Protein content of wild-type adult zebrafish gut [1-240 of 481]

Gut tissue was dissected from an adult wild-type zebrafish and digested for shotgun proteomics. It was one of the tissues examined in work on Naa80, the enzyme that adds an acetyl group to the N-terminus of actins. Proteins are ranked by how often their peptides were identified, which gives only a rough guide to abundance.

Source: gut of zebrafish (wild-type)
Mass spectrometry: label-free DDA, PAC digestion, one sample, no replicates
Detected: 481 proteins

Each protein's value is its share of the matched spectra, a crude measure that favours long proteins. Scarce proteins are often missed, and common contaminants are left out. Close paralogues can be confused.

rank	gene_name	protein	amount (%)
1	ba2	Hemoglobin subunit beta-2	1.1
2	apobb.1	Apolipoprotein Bb, tandem duplicate 1 isoform X1	0.95
3	flna	Filamin-A isoform X1	0.83
4	krt8	Keratin, type II cytoskeletal 8	0.83
5	si:ch211-14a17.10	Uncharacterized protein si:ch211-14a17.10 isoform X1	0.8
6	hbaa1	Hemoglobin subunit alpha	0.74
7	glud1b	glutamate dehydrogenase	0.67
8	si	Sucrase-isomaltase, intestinal	0.67
9	atp5fa1	ATP synthase subunit alpha	0.67
10	si:dkey-261m9.6	Histone H2B	0.64
11	adh8b	Alcohol dehydrogenase 8b isoform X1	0.64
12	krt18	Keratin, type I cytoskeletal 18	0.61
13	fabp1b.1	Fatty acid binding protein 1-B.1	0.55
14	vtg2	Vitellogenin 2	0.55
15	ces2b	Uncharacterized protein ces2b	0.55
16	vil1	Villin-1	0.52
17	mttp	Microsomal triglyceride transfer protein large subunit	0.52
18	vtg1	Vitellogenin 1	0.52
19	ldhba	L-lactate dehydrogenase B-A chain	0.49
20	hsp90b1	Endoplasmin	0.49
21	si:dkeyp-38h2.3	Histone H4	0.49
22	mdh2	Malate dehydrogenase	0.46
23	myh9b	Myosin-9 isoform X1	0.46
24	eef2b	Elongation factor 2b	0.46
25	rpl5b	Large ribosomal subunit protein uL18	0.46
26	adh8a	Alcohol dehydrogenase 8a	0.43
27	ckmt1	Creatine kinase U-type, mitochondrial	0.43
28	c3a.1	Complement C3a.1 precursor	0.43
29	rps3	DNA-(apurinic or apyrimidinic site) lyase	0.4
30	actba	Actin, cytoplasmic 1	0.4
31	nme4	Nucleoside diphosphate kinase	0.37
32	aldh1l1	10-formyltetrahydrofolate dehydrogenase	0.37
33	uba52	Ubiquitin-ribosomal protein eL40 fusion protein	0.37
34	rps9	Small ribosomal subunit protein uS4	0.37
35	cald1b	Caldesmon 1b isoform X1	0.37
36	vclb	Vinculin	0.34
37	atp5f1b	ATP synthase subunit beta	0.34
38	thop1	Thimet oligopeptidase isoform X1	0.34
39	hspa5	Endoplasmic reticulum chaperone BIP	0.34
40	mthfd1b	C-1-tetrahydrofolate synthase, cytoplasmic	0.34
41	calm1a	Calmodulin	0.34
42	rpl7	Large ribosomal subunit protein uL30	0.31
43	mao	Amine oxidase [flavin-containing]	0.31
44	nme2b.1	Nucleoside diphosphate kinase	0.31
45	rpl13a	Large ribosomal subunit protein uL13	0.31
46	cltca	Clathrin heavy chain	0.31
47	pgd	6-phosphogluconate dehydrogenase, decarboxylating	0.31
48	rps4x	Small ribosomal subunit protein eS4	0.31
49	rars1	Arginine--tRNA ligase, cytoplasmic	0.31
50	eif2s3	Eukaryotic translation initiation factor 2 subunit 3	0.31
51	hsp90ab1	Heat shock protein HSP 90-beta	0.31
52	anxa2b	Annexin	0.31
53	eno3	Beta-enolase isoform X1	0.31
54	cndp2	Cytosolic non-specific dipeptidase isoform X1	0.31
55	pls1	Plastin-1 isoform X1	0.31
56	aldob	Fructose-bisphosphate aldolase B	0.31
57	fabp10a	Fatty acid-binding protein 10-A, liver basic	0.31
58	tpm2	Tropomyosin 2 (beta)	0.31
59	anxa4	Annexin A4 isoform X1	0.31
60	cyp46a1.1	Cholesterol 24-hydroxylase	0.28
61	kars1	Lysine--tRNA ligase isoform X1	0.28
62	aifm1	Apoptosis-inducing factor 1, mitochondrial	0.28
63	fah	Fumarylacetoacetase isoform X1	0.28
64	ctsl.1	Cathepsin L.1 isoform X1	0.28
65	ezra	Ezrin a	0.28
66	prdx1	Peroxiredoxin-1 isoform X1	0.28
67	rps15a	Small ribosomal subunit protein uS8	0.28
68	mov10b.1	Putative helicase mov-10-B.1	0.28
69	gapdh	Glyceraldehyde-3-phosphate dehydrogenase	0.28
70	psmb2	Proteasome subunit beta	0.28
71	vcla	Vinculin	0.28
72	pcxa	Pyruvate carboxylase	0.28
73	dars1	Aspartate--tRNA ligase, cytoplasmic	0.28
74	pter	N-acetyltaurine hydrolase	0.28
75	myo1d	Unconventional myosin-Id	0.28
76	gstp1.2	Glutathione S-transferase	0.25
77	eif3ba	Eukaryotic translation initiation factor 3 subunit B	0.25
78	ugp2b	UTP--glucose-1-phosphate uridylyltransferase	0.25
79	tktb	transketolase	0.25
80	ahcyl2b	Adenosylhomocysteinase-like 2b	0.25
81	zgc:114188	Small ribosomal subunit protein eS17	0.25
82	gstr	Glutathione S-transferase rho	0.25
83	got2a	Aspartate aminotransferase, mitochondrial	0.25
84	cubn	Cubilin	0.25
85	sardh	Sarcosine dehydrogenase, mitochondrial isoform X1	0.25
86	rgn	Regucalcin	0.25
87	gdi2	Rab GDP dissociation inhibitor	0.25
88	hspa8	Heat shock cognate 71 kDa protein	0.25
89	acadm	Medium-chain specific acyl-CoA dehydrogenase, mitochondrial	0.25
90	psma3	Proteasome subunit alpha type	0.25
91	rpl6	Large ribosomal subunit protein eL6	0.25
92	taldo1	Transaldolase	0.25
93	myo7ba	Unconventional myosin-VIIb isoform X1	0.21
94	a2m3f	Alpha-2-macroglobulin-like protein 1	0.21
95	acy1	Aminoacylase-1 isoform X1	0.21
96	tfa	Serotransferrin	0.21
97	agla	Glycogen debranching enzyme isoform X2	0.21
98	vars1	Valine--tRNA ligase	0.21
99	ugl	malate synthase	0.21
100	gsto1	Glutathione S-transferase omega	0.21
101	rps6	40S ribosomal protein S6	0.21
102	pck2	phosphoenolpyruvate carboxykinase (GTP)	0.21
103	vdac2	Non-selective voltage-gated ion channel VDAC2	0.21
104	slc25a5	ADP/ATP translocase	0.21
105	enosf1	Mitochondrial enolase superfamily member 1	0.21
106	ace	Angiotensin-converting enzyme	0.21
107	dync1h1	Cytoplasmic dynein 1 heavy chain 1	0.21
108	sb:cb283	Uncharacterized protein LOC767682	0.21
109	mvp	Major vault protein	0.21
110	calr3a	Calreticulin	0.21
111	anpepb.1	Aminopeptidase	0.21
112	retsat	All-trans-retinol 13,14-reductase	0.21
113	cpt2	Carnitine O-palmitoyltransferase 2, mitochondrial	0.21
114	rps2	Small ribosomal subunit protein uS5	0.21
115	dldh	Dihydrolipoyl dehydrogenase	0.21
116	atp1a1a.1	Sodium/potassium-transporting ATPase subunit alpha	0.21
117	pgm1	Phosphoglucomutase-1	0.21
118	hsd17b4	Peroxisomal multifunctional enzyme type 2	0.21
119	psmb10	Proteasome subunit beta	0.21
120	rpl10a	Large ribosomal subunit protein uL1	0.21
121	rps15	40S ribosomal protein S15	0.21
122	flncb	Filamin-C isoform X1	0.21
123	eef1a	Elongation factor 1-alpha	0.18
124	mdh1aa	Malate dehydrogenase	0.18
125	cotl1	Coactosin-like protein	0.18
126	mb	Myoglobin	0.18
127	nars1	Asparagine--tRNA ligase, cytoplasmic	0.18
128	rplp0	Large ribosomal subunit protein uL10	0.18
129	abat	4-aminobutyrate aminotransferase, mitochondrial isoform X1	0.18
130	ugt1a1	UDP-glucuronosyltransferase	0.18
131	alad	Delta-aminolevulinic acid dehydratase	0.18
132	rpl4	Ribosomal protein L4	0.18
133	hpd	4-hydroxyphenylpyruvate dioxygenase	0.18
134	mtap	S-methyl-5'-thioadenosine phosphorylase	0.18
135	uso1	General vesicular transport factor p115	0.18
136	cela1.6	pancreatic elastase	0.18
137	hmgb2a	High mobility group protein B2	0.18
138	nop58	Nucleolar protein 58	0.18
139	vtg3	Vitellogenin 3, phosvitinless isoform X1	0.18
140	vwa5a	Zgc:92481	0.18
141	fabp6	Gastrotropin	0.18
142	acox1	Peroxisomal acyl-coenzyme A oxidase 1 isoform X1	0.18
143	anxa13	Annexin	0.18
144	cap1	Adenylyl cyclase-associated protein	0.18
145	stt3a	Dolichyl-diphosphooligosaccharide--protein glycosyltransferase subunit STT3A	0.18
146	sptan1	Spectrin alpha chain, non-erythrocytic 1	0.18
147	gnpda1	Glucosamine-6-phosphate isomerase 1 isoform X1	0.18
148	cyp2k21	Cytochrome P450 2K1-like isoform X1	0.18
149	ela3l	Elastase 3 like isoform X1	0.18
150	npepps	Aminopeptidase	0.18
151	p4hb	Protein disulfide-isomerase	0.18
152	pygmb	Phosphorylase, glycogen, muscle b isoform X1	0.18
153	aldh3a2b	Aldehyde dehydrogenase family 3 member A2b isoform X1	0.18
154	uroc1	Urocanate hydratase	0.18
155	itgb1b	Integrin beta	0.18
156	akr1a1a	Aldo-keto reductase family 1 member A1-A	0.18
157	rpl12	Large ribosomal subunit protein uL11	0.18
158	copa	Coatomer subunit alpha	0.18
159	hsdl2	Hydroxysteroid dehydrogenase-like protein 2	0.18
160	eef1g	Elongation factor 1-gamma	0.18
161	rpl3	Large ribosomal subunit protein uL3	0.18
162	sord	Sorbitol dehydrogenase	0.18
163	ckbb	creatine kinase	0.15
164	psmb13a	Proteasome subunit beta	0.15
165	psmd6	26S proteasome non-ATPase regulatory subunit 6	0.15
166	chia.1	chitinase	0.15
167	hyou1	Hypoxia up-regulated protein 1	0.15
168	txna	Thioredoxin	0.15
169	alox5b.2	Arachidonate 5-lipoxygenase b, tandem duplicate 2 isoform X1	0.15
170	selenbp1	Methanethiol oxidase	0.15
171	calr3b	Calreticulin	0.15
172	psmb7	Proteasome subunit beta	0.15
173	rps24	40S ribosomal protein S24	0.15
174	tfpil	Uncharacterized protein LOC322379 precursor	0.15
175	dhrs1	Dehydrogenase/reductase (SDR family) member 1	0.15
176	phb	Prohibitin 1 isoform X1	0.15
177	psmb4	Proteasome subunit beta	0.15
178	cat	Catalase	0.15
179	gpia	Glucose-6-phosphate isomerase	0.15
180	pdia6	Protein disulfide-isomerase A6	0.15
181	acadl	Long-chain specific acyl-CoA dehydrogenase, mitochondrial	0.15
182	h3f3a	Histone H3.3	0.15
183	ppiab	Peptidyl-prolyl cis-trans isomerase	0.15
184	gcat	2-amino-3-ketobutyrate coenzyme A ligase, mitochondrial	0.15
185	ilvbl	2-hydroxyacyl-CoA lyase 2	0.15
186	agr2	Anterior gradient protein 2 homolog	0.15
187	dao.1	D-amino-acid oxidase	0.15
188	cst14a.2	Cystatin-B	0.15
189	lgals2b	Galectin	0.15
190	apoa1b	Apolipoprotein A-Ib	0.15
191	pepd	Xaa-Pro dipeptidase	0.15
192	dmgdh	Dimethylglycine dehydrogenase, mitochondrial	0.15
193	amy2a	Alpha-amylase	0.15
194	ehhadh	Peroxisomal bifunctional enzyme	0.15
195	rps13	Small ribosomal subunit protein uS15	0.15
196	atp1b1a	Sodium/potassium-transporting ATPase subunit beta	0.15
197	ahnak	AHNAK nucleoprotein	0.15
198	rpl8	Large ribosomal subunit protein uL2	0.15
199	rps3a	Small ribosomal subunit protein eS1	0.15
200	snd1	Staphylococcal nuclease domain-containing protein 1	0.15
201	acad11	Acyl-CoA dehydrogenase family member 11	0.15
202	mat1a	S-adenosylmethionine synthase	0.15
203	aldoaa	Fructose-bisphosphate aldolase	0.15
204	macroh2a2	Core histone macro-H2A.2 isoform X1	0.15
205	si:ch1073-13h15.3	Inactive all-trans-retinol 13,14-reductase-like	0.15
206	pcca	Propionyl-CoA carboxylase alpha chain, mitochondrial	0.15
207	LOC110437898	Fibronectin type-III domain-containing protein	0.15
208	actn4	Actinin, alpha 4	0.15
209	dkc1	H/ACA ribonucleoprotein complex subunit DKC1	0.15
210	eftud2	116 kDa U5 small nuclear ribonucleoprotein component	0.15
211	rpl14	Large ribosomal subunit protein eL14	0.15
212	pkma	Pyruvate kinase PKM isoform X2	0.15
213	pdia2	Protein disulfide-isomerase A2 isoform X1	0.15
214	acsl5	Long-chain-fatty-acid--CoA ligase 5 isoform X1	0.15
215	uggt1	UDP-glucose ceramide glucosyltransferase-like 1	0.15
216	eif4g1a	Eukaryotic translation initiation factor 4 gamma 1a isoform X1	0.15
217	psma1	Proteasome subunit alpha type	0.15
218	acox3	Acyl-coenzyme A oxidase	0.15
219	fahd2a	Fumarylacetoacetate hydrolase domain-containing protein 2A isoform X1	0.15
220	adh5	S-(hydroxymethyl)glutathione dehydrogenase	0.15
221	asah2	Neutral ceramidase	0.15
222	cpa1	Carboxypeptidase A1	0.15
223	sod1	Superoxide dismutase [Cu-Zn]	0.15
224	ephx2	Bifunctional epoxide hydrolase 2	0.15
225	rpl23a	Large ribosomal subunit protein uL23	0.15
226	A0AC58JA67	Uncharacterized protein	0.15
227	hadhab	Trifunctional enzyme subunit alpha, mitochondrial	0.15
228	dpp4	Acta1 protein	0.15
229	aox6	Aldehyde oxidase 6	0.15
230	grhprb	Glyoxylate reductase/hydroxypyruvate reductase	0.15
231	npm1a	Nucleophosmin	0.12
232	dpep1	Dipeptidase	0.12
233	txnb	Thioredoxin	0.12
234	psmb8a	Proteasome subunit beta	0.12
235	cyp2x9	Cytochrome P450 2X9	0.12
236	ces2a	Carboxylic ester hydrolase	0.12
237	cyb5r2	NADH-cytochrome b5 reductase 2	0.12
238	cryl1	L-gulonate 3-dehydrogenase	0.12
239	aars1	Alanine--tRNA ligase	0.12
240	bhmt	Betaine--homocysteine S-methyltransferase 1	0.12

Markers of the absorptive intestinal epithelium stand out: sucrase-isomaltase, villin-1, fatty acid binding protein 1-B.1, microsomal triglyceride transfer protein and apolipoprotein B, which together reflect digestion and lipoprotein assembly, alongside the epithelial keratins 8 and 18. Hemoglobin near the top and complement C3 come from blood in the tissue. Vitellogenins are yolk precursors made in the liver of females and carried in plasma, so they probably also arrive with blood.